== SM 18:1;O2/18:3 ==

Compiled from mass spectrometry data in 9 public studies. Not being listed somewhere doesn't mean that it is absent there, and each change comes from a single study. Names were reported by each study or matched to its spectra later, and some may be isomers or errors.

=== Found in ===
  liver (Mus musculus) | 2 studies
  blood plasma (Homo sapiens) | 1 study
  liver tumor (Mus musculus) | 1 study
  mPDAC1 cells (Mus musculus) | 1 study
  pancreatic cancer cells (Mus musculus) | 1 study
  CD4+ T cells (Mus musculus) | 1 study
  brain (Mus musculus) | 1 study
  spleen (Myotis lucifugus) | 1 study
  spleen (Myotis lucifugus with Pseudogymnoascus destructans) | 1 study
  white adipose tissue (Myotis lucifugus) | 1 study
  feces (microbial community with Homo sapiens) | 1 study

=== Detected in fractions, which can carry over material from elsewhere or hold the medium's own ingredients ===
  SH-SY5Y cells, endolysosomes (Homo sapiens) | 1 study

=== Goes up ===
  lipid-depleted vs lipid-replete serum, in RPMI [KrasG12D; Trp53-null mouse pancreatic ductal adenocarcinoma cells (mPDAC1) cultured in RPMI-1640]: 1.7-fold (n=3)
  lipid-depleted vs lipid-replete serum, in TIFM [KrasG12D; Trp53-null mouse pancreatic ductal adenocarcinoma cells (mPDAC1) cultured in TIFM]: 2.2-fold (n=3)

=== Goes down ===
  Th17 conditions vs no added cytokines, wild type [in vitro differentiated CD4+ T cells from wild-type C57BL/6 mice]: 2.6-fold (n=3)
  C26-LIF KO tumor-bearing vs C26 tumor-bearing, both fed [liver of Balb/c mice]: 1.8-fold (n=6)